## SPTB (Spectrin beta chain) in Cavia porcellus [H0W0A9]

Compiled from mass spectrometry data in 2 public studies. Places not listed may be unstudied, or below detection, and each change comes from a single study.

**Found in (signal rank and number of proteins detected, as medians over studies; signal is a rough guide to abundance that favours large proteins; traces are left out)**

- retina  no. 98 of 6600 (1 study)
- choroid  no. 170 of 6700 (1 study)
- sclera  no. 1100 of 6100 (1 study)
- cochlea  no. 570 of 1300 (1 study)